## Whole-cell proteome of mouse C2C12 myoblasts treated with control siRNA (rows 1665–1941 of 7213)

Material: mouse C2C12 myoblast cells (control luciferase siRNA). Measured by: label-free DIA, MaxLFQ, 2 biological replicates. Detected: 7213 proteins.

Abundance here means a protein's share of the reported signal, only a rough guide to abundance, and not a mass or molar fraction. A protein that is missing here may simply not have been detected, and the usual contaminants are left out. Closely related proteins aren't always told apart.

rank	symbol	description	abundance (ppm)
1665	Dnajc13	DnaJ heat shock protein family (Hsp40) member C13	96
1666	Sympk	Symplekin	96
1667	Tial1	Nucleolysin TIAR	96
1668	Parvb	Beta-parvin	96
1669	Ndrg3	Protein NDRG3	96
1670	Hip1	Huntingtin-interacting protein 1	96
1671	Swap70	Switch-associated protein 70	96
1672	Adpgk	ADP-dependent glucokinase	96
1673	Myo18a	Unconventional myosin-XVIIIa	96
1674	Gipc1	PDZ domain-containing protein GIPC1	96
1675	Chordc1	Cysteine and histidine-rich domain-containing protein 1	96
1676	Acin1	Apoptotic chromatin condensation inducer in the nucleus	96
1677	Acy1	Aminoacylase-1	96
1678	Xpo5	Exportin-5	95
1679	Top2a	DNA topoisomerase 2-alpha	95
1680	Rpa2	Replication protein A 32 kDa subunit	95
1681	Agl	Glycogen debranching enzyme	95
1682	Rdh11	Retinol dehydrogenase 11	95
1683	Sart3	Spliceosome associated factor 3, U4/U6 recycling protein	95
1684	Trappc5	Trafficking protein particle complex subunit 5	95
1685	Prrc2c	Protein PRRC2C	95
1686	Synpo	Synaptopodin	95
1687	Nt5c3b	7-methylguanosine phosphate-specific 5'-nucleotidase	95
1688	Atp5pd	ATP synthase peripheral stalk subunit d, mitochondrial	95
1689	Copg2	Coatomer subunit gamma-2	95
1690	Sart1	U4/U6.U5 tri-snRNP-associated protein 1	95
1691	Dlg1	Disks large homolog 1	94
1692	Dis3	Exosome complex exonuclease RRP44	94
1693	Rhog	Rho-related GTP-binding protein RhoG	94
1694	Tomm40	Mitochondrial import receptor subunit TOM40 homolog	94
1695	Fto	Alpha-ketoglutarate-dependent dioxygenase FTO	94
1696	Thumpd3	tRNA (guanine(6)-N(2))-methyltransferase THUMP3	94
1697	Cluh	Clustered mitochondria protein homolog	94
1698	Snrpd1	Small nuclear ribonucleoprotein Sm D1	94
1699	Lpcat3	Lysophospholipid acyltransferase 5	94
1700	Crtap	Cartilage-associated protein	94
1701	Skic8	Superkiller complex protein 8	94
1702	Lgmn	Legumain	94
1703	Dhrs7	Dehydrogenase/reductase SDR family member 7	93
1704	Hnrnpul2	Heterogeneous nuclear ribonucleoprotein U-like protein 2	93
1705	Mogs	Mannosyl-oligosaccharide glucosidase	93
1706	Afg3l2	Mitochondrial inner membrane m-AAA protease component AFG3L2	93
1707	Stk3	Serine/threonine-protein kinase 3	93
1708	Bcar1	Breast cancer anti-estrogen resistance protein 1	93
1709	Pdcd6	Programmed cell death protein 6	93
1710	Slk	STE20-like serine/threonine-protein kinase	93
1711	Arl8a	ADP-ribosylation factor-like protein 8A	93
1712	Tcerg1	Transcription elongation regulator 1	93
1713	Taok1	Serine/threonine-protein kinase TAO1	93
1714	Gsta2/Gsta1	Glutathione S-transferase A2	93
1715	Vrk1	Serine/threonine-protein kinase VRK1	93
1716	Mrps17	Small ribosomal subunit protein uS17m	93
1717	Ptgr2	Prostaglandin reductase 2	93
1718	Stx12	Syntaxin-12	92
1719	Fah	Fumarylacetoacetase	92
1720	Pum1	Pumilio homolog 1	92
1721	Cpsf7	Cleavage and polyadenylation specificity factor subunit 7	92
1722	Dhrs1	Dehydrogenase/reductase SDR family member 1	92
1723	Cisd2	CDGSH iron-sulfur domain-containing protein 2	92
1724	Cpd	Carboxypeptidase D	92
1725	Cnot1	CCR4-NOT transcription complex subunit 1	92
1726	Aldh1l2	Mitochondrial 10-formyltetrahydrofolate dehydrogenase	92
1727	Pds5a	Sister chromatid cohesion protein PDS5 homolog A	92
1728	Cstf3	Cleavage stimulation factor subunit 3	92
1729	Dynlt1	Dynein light chain Tctex-type 1	92
1730	Myo10	Unconventional myosin-X	92
1731	Nacc1	Nucleus accumbens-associated protein 1	92
1732	Bphl	Serine hydrolase BPHL	92
1733	Ptbp3	Polypyrimidine tract-binding protein 3	92
1734	Ddah1	N(G),N(G)-dimethylarginine dimethylaminohydrolase 1	91
1735	Ralbp1	RalA-binding protein 1	91
1736	Epha2	Ephrin type-A receptor 2	91
1737	Luzp1	Leucine zipper protein 1	91
1738	Fads3	Fatty acid desaturase 3	91
1739	Rps6ka3	Ribosomal protein S6 kinase alpha-3	91
1740	Hectd1	E3 ubiquitin-protein ligase HECTD1	91
1741	Nucb1	Nucleobindin-1	91
1742	Nhp2	H/ACA ribonucleoprotein complex subunit 2	91
1743	Cd2ap	CD2-associated protein	91
1744	Septin5	Septin-5	91
1745	Nup214	Nuclear pore complex protein Nup214	91
1746	Stat2	Signal transducer and activator of transcription 2	91
1747	Glul	Glutamine synthetase	91
1748	Rab8b	Ras-related protein Rab-8B	91
1749	Tmx4	Thioredoxin-related transmembrane protein 4	91
1750	Ccar2	Cell cycle and apoptosis regulator protein 2	91
1751	Fkbp11	Peptidyl-prolyl cis-trans isomerase FKBP11	91
1752	Ccdc124	Coiled-coil domain-containing protein 124	90
1753	Apip	Methylthioribulose-1-phosphate dehydratase	90
1754	Inppl1	Phosphatidylinositol 3,4,5-trisphosphate 5-phosphatase 2	90
1755	Dnajb1	DnaJ homolog subfamily B member 1	90
1756	Atp6v1d	V-type proton ATPase subunit D	90
1757	Prpf40a	Pre-mRNA-processing factor 40 homolog A	90
1758	Mavs	Mitochondrial antiviral-signaling protein	90
1759	Fip1l1	Pre-mRNA 3'-end-processing factor FIP1	90
1760	Praf2	PRA1 family protein 2	90
1761	Gatd1	Glutamine amidotransferase-like class 1 domain-containing protein 1	90
1762	Cep170	Centrosomal protein of 170 kDa	90
1763	Mrpl19	Large ribosomal subunit protein bL19m	90
1764	Nifk	MKI67 FHA domain-interacting nucleolar phosphoprotein	90
1765	Cpt2	Carnitine O-palmitoyltransferase 2, mitochondrial	90
1766	Dctn6	Dynactin subunit 6	90
1767	Mrps7	Small ribosomal subunit protein uS7m	90
1768	Cfdp1	Craniofacial development protein 1	90
1769	Htra2	Serine protease HTRA2, mitochondrial	90
1770	Samm50	Sorting and assembly machinery component 50 homolog	90
1771	Rpl38	Large ribosomal subunit protein eL38	89
1772	Pcbp4	Poly(rC)-binding protein 4	89
1773	Cops7a	COP9 signalosome complex subunit 7a	89
1774	Plgrkt	Plasminogen receptor (KT)	89
1775	Nle1	Notchless protein homolog 1	89
1776	Gsk3b	Glycogen synthase kinase-3 beta	89
1777	Celf2	CUGBP Elav-like family member 2	89
1778	Magt1	Dolichyl-diphosphooligosaccharide--protein glycosyltransferase subunit MAGT1	89
1779	Ube3c	Ubiquitin-protein ligase E3C	89
1780	Sf3a2	Splicing factor 3A subunit 2	89
1781	Grpel1	GrpE protein homolog 1, mitochondrial	89
1782	Eif2b4	Translation initiation factor eIF2B subunit delta	89
1783	Grn	Progranulin	88
1784	Ano6	Anoctamin-6	88
1785	Rab8a	Ras-related protein Rab-8A	88
1786	Naxd	ATP-dependent (S)-NAD(P)H-hydrate dehydratase	88
1787	Hcfc1	Host cell factor 1	88
1788	Agps	Alkyldihydroxyacetonephosphate synthase, peroxisomal	88
1789	Syne2	Nesprin-2	88
1790	Mrpl46	Large ribosomal subunit protein mL46	88
1791	Suclg2	Succinate--CoA ligase [GDP-forming] subunit beta, mitochondrial	88
1792	Vps26b	Vacuolar protein sorting-associated protein 26B	88
1793	Lsm4	U6 snRNA-associated Sm-like protein LSm4	88
1794	Gfpt1	Glutamine--fructose-6-phosphate aminotransferase [isomerizing] 1	88
1795	Rrm1	Ribonucleoside-diphosphate reductase large subunit	88
1796	Nup88	Nuclear pore complex protein Nup88	88
1797	Zc3h6	Zinc finger CCCH domain-containing protein 6	88
1798	Tollip	Toll-interacting protein	87
1799	Ago2	Protein argonaute-2	87
1800	Cacng1	Voltage-dependent calcium channel gamma-1 subunit	87
1801	Mrpl28	Large ribosomal subunit protein bL28m	87
1802	Denr	Density-regulated protein	87
1803	Casp6	Caspase-6	87
1804	Cirbp	Cold-inducible RNA-binding protein	87
1805	Wnk1	Serine/threonine-protein kinase WNK1	87
1806	Pitpnb	Phosphatidylinositol transfer protein beta isoform	87
1807	Cox20	Cytochrome c oxidase assembly protein COX20, mitochondrial	87
1808	Tpd52l2	Tumor protein D54	87
1809	Gmfb	Glia maturation factor beta	87
1810	Lamb1	Laminin subunit beta-1	87
1811	Fhl3	Four and a half LIM domains protein 3	87
1812	Wls	Protein wntless homolog	86
1813	Mta1	Metastasis-associated protein MTA1	86
1814	Vps11	Vacuolar protein sorting-associated protein 11 homolog	86
1815	Pmpca	Mitochondrial-processing peptidase subunit alpha	86
1816	Pepd	Xaa-Pro dipeptidase	86
1817	Pip4k2c	Phosphatidylinositol 5-phosphate 4-kinase type-2 gamma	86
1818	Prim2	DNA primase large subunit	86
1819	Sec61b	Protein transport protein Sec61 subunit beta	86
1820	Rbm33	RNA-binding protein 33	86
1821	Aak1	AP2-associated protein kinase 1	86
1822	Rwdd1	RWD domain-containing protein 1	86
1823	Stxbp1	Syntaxin-binding protein 1	86
1824	Atg3	Ubiquitin-like-conjugating enzyme ATG3	86
1825	Adgre5	Adhesion G protein-coupled receptor E5	86
1826	Smarcc2	SWI/SNF complex subunit SMARCC2	86
1827	Uba5	Ubiquitin-like modifier-activating enzyme 5	86
1828	Mrps5	Small ribosomal subunit protein uS5m	86
1829	Scamp3	Secretory carrier-associated membrane protein 3	86
1830	Ddi2	Protein DDI1 homolog 2	86
1831	Snx4	Sorting nexin-4	86
1832	Efl1	Elongation factor-like GTPase 1	86
1833	Ppp5c	Serine/threonine-protein phosphatase 5	86
1834	Ptgis	Prostacyclin synthase	86
1835	Pdgfrb	Platelet-derived growth factor receptor beta	85
1836	Poldip2	Polymerase delta-interacting protein 2	85
1837	Bicd2	Protein bicaudal D homolog 2	85
1838	Cul1	Cullin-1	85
1839	Eif2b1	Translation initiation factor eIF2B subunit alpha	85
1840	Flot1	Flotillin-1	85
1841	Suox	Sulfite oxidase, mitochondrial	85
1842	Surf4	Surfeit locus protein 4	85
1843	Acaca	Acetyl-CoA carboxylase 1	85
1844	Gak	Cyclin-G-associated kinase	85
1845	Nfkb2	Nuclear factor NF-kappa-B p100 subunit	85
1846	Nampt	Nicotinamide phosphoribosyltransferase	85
1847	Dst	Dystonin	85
1848	Cul5	Cullin-5	85
1849	Poldip3	Polymerase delta-interacting protein 3	84
1850	Tm9sf2	Transmembrane 9 superfamily member 2	84
1851	Grb2	Growth factor receptor-bound protein 2	84
1852	Acox1	Peroxisomal acyl-coenzyme A oxidase 1	84
1853	Celf1	CUGBP Elav-like family member 1	84
1854	Polr2b	DNA-directed RNA polymerase II subunit RPB2	84
1855	Mpv17	Mitochondrial inner membrane protein Mpv17	84
1856	Gbf1	Golgi-specific brefeldin A-resistance guanine nucleotide exchange factor 1	84
1857	Mrpl37	Large ribosomal subunit protein mL37	84
1858	Ranbp3	Ran-binding protein 3	84
1859	Lig1	DNA ligase 1	84
1860	Atad3a	ATPase family AAA domain-containing protein 3A	84
1861	H1-1	Histone H1.1	84
1862	Rcn2	Reticulocalbin-2	84
1863	Cd82	CD82 antigen	84
1864	Mrpl39	Large ribosomal subunit protein mL39	84
1865	Snw1	SNW domain-containing protein 1	83
1866	Dnmt1	DNA (cytosine-5)-methyltransferase 1	83
1867	Gtf2f2	General transcription factor IIF subunit 2	83
1868	Ppp4r1	Serine/threonine-protein phosphatase 4 regulatory subunit 1	83
1869	Srp14	Signal recognition particle 14 kDa protein	83
1870	Nipsnap2	Protein NipSnap homolog 2	83
1871	Sptlc2	Serine palmitoyltransferase 2	83
1872	Elp4	Elongator complex protein 4	83
1873	Fat1	FAT atypical cadherin 1	83
1874	Igbp1	Immunoglobulin-binding protein 1	83
1875	Grem1	Gremlin-1	83
1876	Cycs	Cytochrome c, somatic	83
1877	Ncapg	Non-SMC condensin I complex, subunit G	83
1878	Ublcp1	Ubiquitin-like domain-containing CTD phosphatase 1	83
1879	Ppp1r2	Protein phosphatase inhibitor 2	83
1880	Map2k2	Dual specificity mitogen-activated protein kinase kinase 2	83
1881	Rin1	Ras and Rab interactor 1	83
1882	Ilf2	Interleukin enhancer-binding factor 2	83
1883	Slc35b2	Adenosine 3'-phospho 5'-phosphosulfate transporter 1	83
1884	Aebp1	Adipocyte enhancer-binding protein 1	82
1885	Ptk7	Inactive tyrosine-protein kinase 7	82
1886	Abhd14b	Putative protein-lysine deacylase ABHD14B	82
1887	Cyp20a1	Cytochrome P450 20A1	82
1888	Srpra	Signal recognition particle receptor subunit alpha	82
1889	Fhl2	Four and a half LIM domains protein 2	82
1890	Lyar	Cell growth-regulating nucleolar protein	82
1891	Metap2	Methionine aminopeptidase 2	82
1892	Setd3	Actin-histidine N-methyltransferase	82
1893	Brd4	Bromodomain-containing protein 4	82
1894	Wdr26	WD repeat-containing protein 26	82
1895	Prpf4	U4/U6 small nuclear ribonucleoprotein Prp4	81
1896	Trnt1	CCA tRNA nucleotidyltransferase 1, mitochondrial	81
1897	Lrrc57	Leucine-rich repeat-containing protein 57	81
1898	Pip4p1	Type 1 phosphatidylinositol 4,5-bisphosphate 4-phosphatase	81
1899	Sorbs3	Vinexin	81
1900	Pir	Pirin	81
1901	Slc25a10	Mitochondrial dicarboxylate carrier	81
1902	Apoo	MICOS complex subunit Mic26	81
1903	Pex11b	Peroxisomal membrane protein 11B	81
1904	Trip10	Cdc42-interacting protein 4	81
1905	Rbm17	Splicing factor 45	81
1906	Tm9sf4	Transmembrane 9 superfamily member 4	81
1907	Trip13	Pachytene checkpoint protein 2 homolog	81
1908	Specc1l	Cytospin-A	81
1909	Pelp1	Proline-, glutamic acid- and leucine-rich protein 1	81
1910	Lpcat1	Lysophosphatidylcholine acyltransferase 1	81
1911	Dhx30	ATP-dependent RNA helicase DHX30	81
1912	Msh6	DNA mismatch repair protein Msh6	81
1913	Glyr1	Cytokine-like nuclear factor N-PAC	81
1914	Tjp1	Tight junction protein 1	81
1915	Chmp3	Charged multivesicular body protein 3	81
1916	Ece1	Endothelin-converting enzyme 1	81
1917	Cpsf1	Cleavage and polyadenylation specificity factor subunit 1	81
1918	Prune2	Protein prune homolog 2	81
1919	Maged1	Melanoma-associated antigen D1	81
1920	Tyms	Thymidylate synthase	81
1921	Sccpdh	Saccharopine dehydrogenase-like oxidoreductase	80
1922	Ppa2	Inorganic pyrophosphatase 2, mitochondrial	80
1923	Serinc1	Serine incorporator 1	80
1924	Tom1	Target of Myb1 membrane trafficking protein	80
1925	Hspg2	Basement membrane-specific heparan sulfate proteoglycan core protein	80
1926	Ndufb7	NADH dehydrogenase [ubiquinone] 1 beta subcomplex subunit 7	80
1927	Vps33a	Vacuolar protein sorting-associated protein 33A	80
1928	Tmlhe	Trimethyllysine dioxygenase, mitochondrial	80
1929	Snx17	Sorting nexin-17	80
1930	Lemd2	LEM domain-containing protein 2	80
1931	Bysl	Bystin	80
1932	Lmo7	LIM domain only 7	80
1933	Birc6	Dual E2 ubiquitin-conjugating enzyme/E3 ubiquitin-protein ligase BIRC6	80
1934	Arl6ip1	ADP-ribosylation factor-like protein 6-interacting protein 1	80
1935	Gmppb	Mannose-1-phosphate guanylyltransferase catalytic subunit beta	80
1936	Cdh2	Cadherin-2	80
1937	Rhob	Rho-related GTP-binding protein RhoB	80
1938	Basp1	Brain acid soluble protein 1	80
1939	Golgb1	Golgi autoantigen, golgin subfamily b, macrogolgin 1	80
1940	Mrpl45	Large ribosomal subunit protein mL45	80
1941	Ppp3r1	Calcineurin subunit B type 1	80